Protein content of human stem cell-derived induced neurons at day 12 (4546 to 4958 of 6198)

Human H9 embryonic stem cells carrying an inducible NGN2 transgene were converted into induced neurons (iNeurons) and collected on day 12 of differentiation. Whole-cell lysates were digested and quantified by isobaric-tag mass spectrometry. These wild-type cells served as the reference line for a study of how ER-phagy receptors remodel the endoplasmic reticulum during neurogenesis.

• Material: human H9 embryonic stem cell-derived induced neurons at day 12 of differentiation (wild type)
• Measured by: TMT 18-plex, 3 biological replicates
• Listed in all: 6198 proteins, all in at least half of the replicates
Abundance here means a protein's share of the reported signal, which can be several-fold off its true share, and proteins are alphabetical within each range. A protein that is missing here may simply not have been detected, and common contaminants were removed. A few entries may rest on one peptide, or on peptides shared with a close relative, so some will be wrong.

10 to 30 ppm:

| gene name | name |
| --- | --- |
| ABCA3 | Phospholipid-transporting ATPase ABCA3 |
| ABCC4 | ATP-binding cassette sub-family C member 4 |
| ABRAXAS2 | BRISC complex subunit Abraxas 2 |
| ACBD5 | Acyl-CoA-binding domain-containing protein 5 |
| ACVR1B | Activin receptor type-1B |
| ADCY5 | Adenylate cyclase type 5 |
| ADSS1 | Adenylosuccinate synthetase isozyme 1 |
| AFF3 | AF4/FMR2 family member 3 |
| AGK | Acylglycerol kinase, mitochondrial |
| ALKBH7 | Alpha-ketoglutarate-dependent dioxygenase alkB homolog 7, mitochondrial |
| AMDHD2 | N-acetylglucosamine-6-phosphate deacetylase |
| AMOT | Angiomotin |
| ANAPC10 | Anaphase-promoting complex subunit 10 |
| ANAPC5 | Anaphase-promoting complex subunit 5 |
| AP4B1 | AP-4 complex subunit beta-1 |
| AP4M1 | AP-4 complex subunit mu-1 |
| APBA2 | Amyloid-beta A4 precursor protein-binding family A member 2 |
| ARG2 | Arginase-2, mitochondrial |
| ARHGAP32 | Rho GTPase-activating protein 32 |
| ARHGAP44 | Rho GTPase-activating protein 44 |
| ARHGAP9 | Rho GTPase-activating protein 9 |
| ARHGEF17 | Rho guanine nucleotide exchange factor 17 |
| ARHGEF2 | Rho guanine nucleotide exchange factor 2 |
| ARK2N | Protein ARK2N |
| ARPP19 | cAMP-regulated phosphoprotein 19 |
| ASXL2 | Putative Polycomb group protein ASXL2 |
| ATAT1 | Alpha-tubulin N-acetyltransferase 1 |
| ATF6 | Cyclic AMP-dependent transcription factor ATF-6 alpha |
| ATG16L1 | Autophagy-related protein 16-1 |
| ATP5F1D | ATP synthase F(1) complex subunit delta, mitochondrial |
| ATP6AP2 | Renin receptor |
| BABAM2 | BRISC and BRCA1-A complex member 2 |
| BCHE | Cholinesterase |
| BCKDK | Branched-chain alpha-ketoacid dehydrogenase kinase |
| BCL10 | B-cell lymphoma/leukemia 10 |
| BLTP2 | Bridge-like lipid transfer protein family member 2 |
| BLVRA | Biliverdin reductase A |
| BLVRB | Flavin reductase (NADPH) |
| BMP1 | Bone morphogenetic protein 1 |
| BSCL2 | Seipin |
| CAB39L | Calcium-binding protein 39-like |
| CAMK1D | Calcium/calmodulin-dependent protein kinase type 1D |
| CAMK2N1 | Calcium/calmodulin-dependent protein kinase II inhibitor 1 |
| CASP7 | Caspase-7 |
| CBFB | Core-binding factor subunit beta |
| CCDC136 | Coiled-coil domain-containing protein 136 |
| CDC123 | Translation initiation factor eIF2 assembly protein |
| CDK5RAP1 | Mitochondrial tRNA methylthiotransferase CDK5RAP1 |
| CDK6 | Cyclin-dependent kinase 6 |
| CDKAL1 | Threonylcarbamoyladenosine tRNA methylthiotransferase |
| CENPH | Centromere protein H |
| CEP135 | Centrosomal protein of 135 kDa |
| CEP290 | Centrosomal protein of 290 kDa |
| CGN | Cingulin |
| CHAF1B | Chromatin assembly factor 1 subunit B |
| CHEK1 | Serine/threonine-protein kinase Chk1 |
| CHGA | Chromogranin-A |
| CHMP1A | Charged multivesicular body protein 1a |
| CHRNA3 | Neuronal acetylcholine receptor subunit alpha-3 |
| CHRNB4 | Neuronal acetylcholine receptor subunit beta-4 |
| CMC1 | COX assembly mitochondrial protein homolog |
| CNST | Consortin |
| COA6 | Cytochrome c oxidase assembly factor 6 homolog |
| COMMD1 | COMM domain-containing protein 1 |
| COMMD5 | COMM domain-containing protein 5 |
| COPS7B | COP9 signalosome complex subunit 7b |
| COPZ1 | Coatomer subunit zeta-1 |
| COX18 | Cytochrome c oxidase assembly protein COX18, mitochondrial |
| CPEB3 | Cytoplasmic polyadenylation element-binding protein 3 |
| CPSF4 | Cleavage and polyadenylation specificity factor subunit 4 |
| CRIP2 | Cysteine-rich protein 2 |
| CUL7 | Cullin-7 |
| CUTC | Copper homeostasis protein cutC homolog |
| CWF19L1 | CWF19-like protein 1 |
| CYBC1 | Cytochrome b-245 chaperone 1 |
| CYP20A1 | Cytochrome P450 20A1 |
| CYP2U1 | Cytochrome P450 2U1 |
| DCC | Netrin receptor DCC |
| DDB2 | DNA damage-binding protein 2 |
| DDHD2 | Triacylglycerol hydrolase DDHD2 |
| DENR | Density-regulated protein |
| DEPDC5 | GATOR1 complex protein DEPDC5 |
| DHX33 | ATP-dependent RNA helicase DHX33 |
| DISP2 | Protein dispatched homolog 2 |
| DKK3 | Dickkopf-related protein 3 |
| DNAAF10 | Dynein axonemal assembly factor 10 |
| DNAAF5 | Dynein axonemal assembly factor 5 |
| DNAJB2 | DnaJ homolog subfamily B member 2 |
| DPH6 | Diphthine--ammonia ligase |
| DR1 | Protein Dr1 |
| DRAP1 | Dr1-associated corepressor |
| DUSP3 | Dual specificity protein phosphatase 3 |
| DYRK1B | Dual specificity tyrosine-phosphorylation-regulated kinase 1B |
| ECD | Protein ecdysoneless homolog |
| EFR3B | Protein EFR3 homolog B |
| EI24 | Etoposide-induced protein 2.4 homolog |
| ELP3 | Elongator complex protein 3 |
| EMG1 | Ribosomal RNA small subunit methyltransferase NEP1 |
| ENC1 | Ectoderm-neural cortex protein 1 |
| ENOPH1 | Enolase-phosphatase E1 |
| ENOX1 | Ecto-NOX disulfide-thiol exchanger 1 |
| EXOSC4 | Exosome complex component RRP41 |
| FAAP100 | Fanconi anemia core complex-associated protein 100 |
| FABP5 | Fatty acid-binding protein 5 |
| FAM117B | Protein FAM117B |
| FAM20B | Glycosaminoglycan xylosylkinase |
| FBLN1 | Fibulin-1 |
| FBXO22 | F-box only protein 22 |
| FEM1A | Protein fem-1 homolog A |
| FEM1B | Protein fem-1 homolog B |
| FER | Tyrosine-protein kinase Fer |
| FHIP1B | FHF complex subunit HOOK-interacting protein 1B |
| FKBP1A | Peptidyl-prolyl cis-trans isomerase FKBP1A |
| FNBP4 | Formin-binding protein 4 |
| FOXJ3 | Forkhead box protein J3 |
| FOXP2 | A8MUV4_HUMAN Forkhead box protein P2 |
| FOXRED1 | FAD-dependent oxidoreductase domain-containing protein 1 |
| FTSJ3 | pre-rRNA 2'-O-ribose RNA methyltransferase FTSJ3 |
| FUNDC2 | FUN14 domain-containing protein 2 |
| FUT11 | GDP-fucose protein O-fucosyltransferase 4 |
| FYCO1 | FYVE and coiled-coil domain-containing protein 1 |
| GALNT11 | Polypeptide N-acetylgalactosaminyltransferase 11 |
| GAN | Gigaxonin |
| GCSH | Glycine cleavage system H protein, mitochondrial |
| GGCX | Vitamin K-dependent gamma-carboxylase |
| GHITM | Growth hormone-inducible transmembrane protein |
| GINS4 | DNA replication complex GINS protein SLD5 |
| GKAP1 | G kinase-anchoring protein 1 |
| GMPR2 | GMP reductase 2 |
| GON4L | GON-4-like protein |
| GORASP1 | Golgi reassembly-stacking protein 1 |
| GPALPP1 | GPALPP motifs-containing protein 1 |
| GPSM2 | G-protein-signaling modulator 2 |
| GRAMD4 | GRAM domain-containing protein 4 |
| GRK6 | G protein-coupled receptor kinase 6 |
| GRWD1 | Glutamate-rich WD repeat-containing protein 1 |
| GSTZ1 | Maleylacetoacetate isomerase |
| GTF2B | Transcription initiation factor IIB |
| GTF2IRD1 | General transcription factor II-I repeat domain-containing protein 1 |
| GTF3C6 | General transcription factor 3C polypeptide 6 |
| GTPBP10 | GTP-binding protein 10 |
| H2AZ2 | Histone H2A.V |
| HAUS6 | HAUS augmin-like complex subunit 6 |
| HDDC2 | 5'-deoxynucleotidase HDDC2 |
| HECA | Headcase protein homolog |
| HECTD3 | E3 ubiquitin-protein ligase HECTD3 |
| HIC2 | Hypermethylated in cancer 2 protein |
| HLTF | Helicase-like transcription factor |
| HOOK2 | Protein Hook homolog 2 |
| HS1BP3 | HCLS1-binding protein 3 |
| IFT46 | Intraflagellar transport protein 46 homolog |
| IKBKG | NF-kappa-B essential modulator |
| INTS5 | Integrator complex subunit 5 |
| INTS6 | Integrator complex subunit 6 |
| IPO13 | Importin-13 |
| IQGAP2 | Ras GTPase-activating-like protein IQGAP2 |
| ITCH | E3 ubiquitin-protein ligase Itchy homolog |
| ITFG1 | T-cell immunomodulatory protein |
| ITFG2 | KICSTOR complex protein ITFG2 |
| ITPRID2 | Protein ITPRID2 |
| IVNS1ABP | Influenza virus NS1A-binding protein |
| KAT2A | Histone acetyltransferase KAT2A |
| KCNB2 | Potassium voltage-gated channel subfamily B member 2 |
| KDM6A | Lysine-specific demethylase 6A |
| KHNYN | Protein KHNYN |
| KIAA1671 | Uncharacterized protein KIAA1671 |
| KIFC1 | Kinesin-like protein KIFC1 |
| KIRREL1 | Kin of IRRE-like protein 1 |
| KIRREL3 | Kin of IRRE-like protein 3 |
| KLF3 | Krueppel-like factor 3 |
| KLHL4 | Kelch-like protein 4 |
| KPNA3 | Importin subunit alpha-4 |
| KRI1 | Protein KRI1 homolog |
| KRIT1 | Krev interaction trapped protein 1 |
| KTI12 | Protein KTI12 homolog |
| L2HGDH | L-2-hydroxyglutarate dehydrogenase, mitochondrial |
| LAMTOR5 | Ragulator complex protein LAMTOR5 |
| LARP6 | La-related protein 6 |
| LIMCH1 | LIM and calponin homology domains-containing protein 1 |
| LIN9 | Protein lin-9 homolog |
| LLPH | Protein LLP homolog |
| LMCD1 | LIM and cysteine-rich domains protein 1 |
| LRCH1 | Leucine-rich repeat and calponin homology domain-containing protein 1 |
| LRIG1 | Leucine-rich repeats and immunoglobulin-like domains protein 1 |
| LRP6 | Low-density lipoprotein receptor-related protein 6 |
| LRRC17 | Leucine-rich repeat-containing protein 17 |
| LRRC41 | Leucine-rich repeat-containing protein 41 |
| LTBP1 | Latent-transforming growth factor beta-binding protein 1 |
| LYSMD1 | LysM and putative peptidoglycan-binding domain-containing protein 1 |
| LZTFL1 | Leucine zipper transcription factor-like protein 1 |
| LZTS2 | Leucine zipper putative tumor suppressor 2 |
| MAD2L2 | Mitotic spindle assembly checkpoint protein MAD2B |
| MAGED1 | Melanoma-associated antigen D1 |
| MAGOHB | Protein mago nashi homolog 2 |
| MARCHF5 | E3 ubiquitin-protein ligase MARCHF5 |
| MCMBP | Mini-chromosome maintenance complex-binding protein |
| MED27 | Mediator of RNA polymerase II transcription subunit 27 |
| MEGF8 | Multiple epidermal growth factor-like domains protein 8 |
| MGRN1 | E3 ubiquitin-protein ligase MGRN1 |
| MICU3 | Calcium uptake protein 3, mitochondrial |
| MID2 | Probable E3 ubiquitin-protein ligase MID2 |
| MKNK1 | MAP kinase-interacting serine/threonine-protein kinase 1 |
| MLH1 | DNA mismatch repair protein Mlh1 |
| MRM3 | rRNA methyltransferase 3, mitochondrial |
| MRPL10 | Large ribosomal subunit protein uL10m |
| MRPL17 | Large ribosomal subunit protein bL17m |
| MRPL35 | Large ribosomal subunit protein bL35m |
| MRPL53 | Large ribosomal subunit protein mL53 |
| MRPL54 | Large ribosomal subunit protein mL54 |
| MRPL57 | Large ribosomal subunit protein mL63 |
| MRPS31 | Small ribosomal subunit protein mS31 |
| MRPS33 | Small ribosomal subunit protein mS33 |
| MSL3 | MSL complex subunit 3 |
| MT-ND5 | NADH-ubiquinone oxidoreductase chain 5 |
| MTHFSD | Methenyltetrahydrofolate synthase domain-containing protein |
| MYO1C | Unconventional myosin-Ic |
| N4BP2L2 | NEDD4-binding protein 2-like 2 |
| NAA30 | N-alpha-acetyltransferase 30 |
| NAGA | Alpha-N-acetylgalactosaminidase |
| NATD1 | Protein NATD1 |
| NAXD | ATP-dependent (S)-NAD(P)H-hydrate dehydratase |
| NCAPH2 | Condensin-2 complex subunit H2 |
| NCKAP5L | Nck-associated protein 5-like |
| NCKIPSD | NCK-interacting protein with SH3 domain |
| NCLN | BOS complex subunit NCLN |
| NDC1 | Nucleoporin NDC1 |
| NDUFB4 | NADH dehydrogenase [ubiquinone] 1 beta subcomplex subunit 4 |
| NEPRO | Nucleolus and neural progenitor protein |
| NEUROD1 | Neurogenic differentiation factor 1 |
| NFATC3 | Nuclear factor of activated T-cells, cytoplasmic 3 |
| NHSL3 | NHS-like protein 3 |
| NID2 | Nidogen-2 |
| NISCH | Nischarin |
| NKTR | NK-tumor recognition protein |
| NLGN2 | Neuroligin-2 |
| NLK | Serine/threonine-protein kinase NLK |
| NME7 | Nucleoside diphosphate kinase homolog 7 |
| NOA1 | Nitric oxide-associated protein 1 |
| NOP53 | Ribosome biogenesis protein NOP53 |
| NPAT | Protein NPAT |
| NPC2 | NPC intracellular cholesterol transporter 2 |
| NSA2 | Ribosome biogenesis protein NSA2 homolog |
| NSMCE1 | Non-structural maintenance of chromosomes element 1 homolog |
| NTAN1 | Protein N-terminal asparagine amidohydrolase |
| NTMT1 | N-terminal Xaa-Pro-Lys N-methyltransferase 1 |
| NUDT4 | Diphosphoinositol polyphosphate phosphohydrolase 2 |
| NUMBL | Numb-like protein |
| NUP37 | Nucleoporin Nup37 |
| NUP62 | Nuclear pore glycoprotein p62 |
| OBSL1 | Obscurin-like protein 1 |
| ORC3 | Origin recognition complex subunit 3 |
| ORC4 | Origin recognition complex subunit 4 |
| OSBPL6 | Oxysterol-binding protein-related protein 6 |
| PABPC5 | Polyadenylate-binding protein 5 |
| PACC1 | Proton-activated chloride channel |
| PAFAH1B2 | Platelet-activating factor acetylhydrolase IB subunit alpha2 |
| PAN3 | PAN2-PAN3 deadenylation complex subunit PAN3 |
| PANX1 | Pannexin-1 |
| PBDC1 | Protein PBDC1 |
| PCDHB16 | Protocadherin beta-16 |
| PCDHGC3 | Protocadherin gamma-C3 |
| PCIF1 | mRNA (2'-O-methyladenosine-N(6)-)-methyltransferase |
| PDE10A | cAMP and cAMP-inhibited cGMP 3',5'-cyclic phosphodiesterase 10A |
| PDZD11 | PDZ domain-containing protein 11 |
| PICK1 | PRKCA-binding protein |
| PIH1D1 | PIH1 domain-containing protein 1 |
| PKP4 | Plakophilin-4 |
| PLPP3 | Phospholipid phosphatase 3 |
| PNMA1 | Paraneoplastic antigen Ma1 |
| PNPLA6 | Patatin-like phospholipase domain-containing protein 6 |
| POGK | Pogo transposable element with KRAB domain |
| POLA2 | DNA polymerase alpha subunit B |
| POLR3D | DNA-directed RNA polymerase III subunit RPC4 |
| PPCS | Phosphopantothenate--cysteine ligase |
| PPP1R14A | Protein phosphatase 1 regulatory subunit 14A |
| PPP1R14B | Protein phosphatase 1 regulatory subunit 14B |
| PPP3CC | Serine/threonine-protein phosphatase 2B catalytic subunit gamma isoform |
| PRKX | cAMP-dependent protein kinase catalytic subunit PRKX |
| PRMT9 | Protein arginine N-methyltransferase 9 |
| PRXL2B | Prostamide/prostaglandin F synthase |
| PSMC3IP | Homologous-pairing protein 2 homolog |
| PSME2 | Proteasome activator complex subunit 2 |
| PTPDC1 | Protein tyrosine phosphatase domain-containing protein 1 |
| PTPRG | Receptor-type tyrosine-protein phosphatase gamma |
| PURA | Transcriptional activator protein Pur-alpha |
| PURB | Transcriptional regulator protein Pur-beta |
| PUS7L | Pseudouridylate synthase PUS7L |
| PXDN | Peroxidasin homolog |
| R3HCC1 | R3H and coiled-coil domain-containing protein 1 |
| RAB23 | Ras-related protein Rab-23 |
| RABAC1 | Prenylated Rab acceptor protein 1 |
| RAD54L2 | Helicase ARIP4 |
| RALGAPA2 | Ral GTPase-activating protein subunit alpha-2 |
| RASAL2 | Ras GTPase-activating protein nGAP |
| RBM3 | RNA-binding protein 3 |
| RC3H1 | Roquin-1 |
| RETREG2 | Reticulophagy regulator 2 |
| RFX1 | MHC class II regulatory factor RFX1 |
| RHBDL3 | Rhomboid-related protein 3 |
| RIMS3 | Regulating synaptic membrane exocytosis protein 3 |
| RIN2 | Ras and Rab interactor 2 |
| RLF | Zinc finger protein Rlf |
| RLIG1 | RNA ligase 1 |
| RMND1 | Required for meiotic nuclear division protein 1 homolog |
| RNF10 | E3 ubiquitin-protein ligase RNF10 |
| RNF111 | E3 ubiquitin-protein ligase Arkadia |
| RPL21 | Large ribosomal subunit protein eL21 |
| RRP1 | Ribosomal RNA processing protein 1 homolog A |
| RSRC2 | Arginine/serine-rich coiled-coil protein 2 |
| RTF2 | Replication termination factor 2 |
| RYBP | RING1 and YY1-binding protein |
| SALL1 | Sal-like protein 1 |
| SALL4 | Sal-like protein 4 |
| SATB1 | DNA-binding protein SATB1 |
| SCO2 | Protein SCO2 homolog, mitochondrial |
| SCYL3 | Protein-associating with the carboxyl-terminal domain of ezrin |
| SECISBP2L | Selenocysteine insertion sequence-binding protein 2-like |
| SEPHS2 | Selenide, water dikinase 2 |
| SEZ6L | Seizure 6-like protein |
| SF3B6 | Splicing factor 3B subunit 6 |
| SH2D3C | SH2 domain-containing protein 3C |
| SH3KBP1 | SH3 domain-containing kinase-binding protein 1 |
| SKI | Ski oncogene |
| SLC17A7 | Vesicular glutamate transporter 1 |
| SLC25A20 | Mitochondrial carnitine/acylcarnitine carrier protein |
| SLC25A25 | Mitochondrial adenyl nucleotide antiporter SLC25A25 |
| SLC25A32 | Solute carrier family 25 member 32 |
| SLC37A4 | Glucose-6-phosphate exchanger SLC37A4 |
| SLC9A9 | Sodium/hydrogen exchanger 9 |
| SMAP | Small acidic protein |
| SMN1 | Survival motor neuron protein |
| SMNDC1 | Survival of motor neuron-related-splicing factor 30 |
| SNAP23 | Synaptosomal-associated protein 23 |
| SNRK | SNF-related serine/threonine-protein kinase |
| SNRPA1 | U2 small nuclear ribonucleoprotein A' |
| SNRPC | U1 small nuclear ribonucleoprotein C |
| SNU13 | NHP2-like protein 1 |
| SNX17 | Sorting nexin-17 |
| SORBS2 | Sorbin and SH3 domain-containing protein 2 |
| SPATS2 | Spermatogenesis-associated serine-rich protein 2 |
| SPOCK2 | Testican-2 |
| SPON2 | Spondin-2 |
| SREK1 | Splicing regulatory glutamine/lysine-rich protein 1 |
| STAT2 | Signal transducer and activator of transcription 2 |
| STAT5B | Signal transducer and activator of transcription 5B |
| STEEP1 | STING ER exit protein |
| STK32C | Serine/threonine-protein kinase 32C |
| STX10 | Syntaxin-10 |
| STX6 | Syntaxin-6 |
| SUFU | Suppressor of fused homolog |
| SV2B | Synaptic vesicle glycoprotein 2B |
| SYNM | Synemin |
| TAB2 | TGF-beta-activated kinase 1 and MAP3K7-binding protein 2 |
| TCEAL1 | Transcription elongation factor A protein-like 1 |
| TCEAL4 | Transcription elongation factor A protein-like 4 |
| TCF4 | Transcription factor 4 |
| TENT4B | Terminal nucleotidyltransferase 4B |
| TES | Testin |
| TFB2M | Dimethyladenosine transferase 2, mitochondrial |
| TFDP2 | Transcription factor Dp-2 |
| TGM2 | Protein-glutamine gamma-glutamyltransferase 2 |
| THADA | tRNA (32-2'-O)-methyltransferase regulator THADA |
| TIMELESS | Protein timeless homolog |
| TIMM17B | Mitochondrial import inner membrane translocase subunit Tim17-B |
| TM9SF2 | Transmembrane 9 superfamily member 2 |
| TMCO3 | Transmembrane and coiled-coil domain-containing protein 3 |
| TMEM132E | Transmembrane protein 132E |
| TOE1 | Target of EGR1 protein 1 |
| TOM1L2 | TOM1-like protein 2 |
| TRAF7 | E3 ubiquitin-protein ligase TRAF7 |
| TRAPPC11 | Trafficking protein particle complex subunit 11 |
| TRAPPC6A | Trafficking protein particle complex subunit 6A |
| TRIM39R | A6ZJ12_HUMAN Protein TRIM39-RPP21 |
| TRIM59-IFT80 | Tripartite motif-containing protein 59 |
| TRIM62 | E3 ubiquitin-protein ligase TRIM62 |
| TRMT2A | tRNA (uracil-5-)-methyltransferase homolog A |
| TRMT61A | tRNA (adenine(58)-N(1))-methyltransferase catalytic subunit TRMT61A |
| TST | Thiosulfate sulfurtransferase |
| TTBK1 | Tau-tubulin kinase 1 |
| TTC19 | Tetratricopeptide repeat protein 19, mitochondrial |
| TTC21B | Tetratricopeptide repeat protein 21B |
| TXNDC15 | Thioredoxin domain-containing protein 15 |
| TXNDC16 | Thioredoxin domain-containing protein 16 |
| TYW5 | tRNA wybutosine-synthesizing protein 5 |
| UBAP1 | Ubiquitin-associated protein 1 |
| UBE2C | Ubiquitin-conjugating enzyme E2 C |
| UBE2F | NEDD8-conjugating enzyme UBE2F |
| UBE3B | Ubiquitin-protein ligase E3B |
| UBXN4 | UBX domain-containing protein 4 |
| UBXN7 | UBX domain-containing protein 7 |
| ULK3 | Serine/threonine-protein kinase ULK3 |
| UNC45B | Protein unc-45 homolog B |
| UNK | RING finger protein unkempt homolog |
| URB2 | Unhealthy ribosome biogenesis protein 2 homolog |
| USP20 | Ubiquitin carboxyl-terminal hydrolase 20 |
| USP22 | Ubiquitin carboxyl-terminal hydrolase 22 |
| UTP11 | Probable U3 small nucleolar RNA-associated protein 11 |
| VAMP2 | Vesicle-associated membrane protein 2 |
| WASHC2A | WASH complex subunit 2A |
| WASHC3 | WASH complex subunit 3 |
| WDFY1 | WD repeat and FYVE domain-containing protein 1 |
| WDR59 | GATOR2 complex protein WDR59 |
| WDR81 | WD repeat-containing protein 81 |
| WNK2 | Serine/threonine-protein kinase WNK2 |
| XXYLT1 | Xyloside xylosyltransferase 1 |
| ZC3H12C | Probable ribonuclease ZC3H12C |
| ZC3HC1 | Zinc finger C3HC-type protein 1 |
| ZFC3H1 | Zinc finger C3H1 domain-containing protein |
| ZFHX3 | Zinc finger homeobox protein 3 |
| ZFX | Zinc finger X-chromosomal protein |
| ZNF496 | Zinc finger protein 496 |
| ZNF768 | Zinc finger protein 768 |
| ZNF787 | Zinc finger protein 787 |